## Bacteroides thetaiotaomicron BT_3152 (ATP-dependent DNA helicase)

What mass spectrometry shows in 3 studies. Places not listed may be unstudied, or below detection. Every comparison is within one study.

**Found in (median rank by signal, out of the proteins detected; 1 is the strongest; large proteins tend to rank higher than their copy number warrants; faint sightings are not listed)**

- cultured cells (Bacteroides thetaiotaomicron with Agathobacter rectalis) | rank 540 of 2000 (1 study)
- cultured cells | rank 960 of 1900 (3 studies, 520 to 1300)

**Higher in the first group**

- soy protein vs glucose as sole carbon source, in Bacteroides thetaiotaomicron VPI-5482 cultures in minimal medium: 1.9× (n=3)